== TG 16:0_16:0_24:0 ==

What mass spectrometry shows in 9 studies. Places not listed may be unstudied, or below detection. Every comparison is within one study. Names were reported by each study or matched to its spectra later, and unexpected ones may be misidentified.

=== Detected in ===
Abram cells (Canis lupus familiaris) [1 study]
Angus cells (Canis lupus familiaris) [1 study]
C2 cells (Canis lupus familiaris) [1 study]
CMT12 cells (Canis lupus familiaris) [1 study]
CMT27 cells (Canis lupus familiaris) [1 study]
Gracie cells (Canis lupus familiaris) [1 study]
Tyler1 cells (Canis lupus familiaris) [1 study]
bone (Homo sapiens) [1 study]
superior frontal grey matter (Homo sapiens) [1 study]
superior frontal white matter (Homo sapiens) [1 study]
superior parietal grey matter (Homo sapiens) [1 study]
superior parietal white matter (Homo sapiens) [1 study]
MIA PaCa-2 cells (Homo sapiens) [1 study]
blood (Homo sapiens) [1 study]
liver (Mus musculus) [1 study]
blood plasma (Mus musculus) [1 study]
CD8+ T cells (Mus musculus) [1 study]
mPDAC1 cells (Mus musculus) [1 study]
pancreatic cancer cells (Mus musculus) [1 study]

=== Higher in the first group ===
activated OT-I CD8+ T cells from mice expanded in culture; phosphoethanolamine (5 days) vs control medium: 2.8x (n=5)
KrasG12D; Trp53-null mouse pancreatic ductal adenocarcinoma cells (mPDAC1) cultured in TIFM supplemented with 1.149 mM arginine; lipid-depleted vs lipid-replete serum, in TIFM + arginine: 3.1x (n=3)

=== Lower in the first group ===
KrasG12D; Trp53-null mouse pancreatic ductal adenocarcinoma cells (mPDAC1) cultured in TIFM supplemented with 1.149 mM arginine vs KrasG12D; Trp53-null mouse pancreatic ductal adenocarcinoma cells (mPDAC1) cultured in TIFM; arginine supplementation (1.149 mM) vs none, in TIFM with lipid-replete serum: 3.9x (n=3)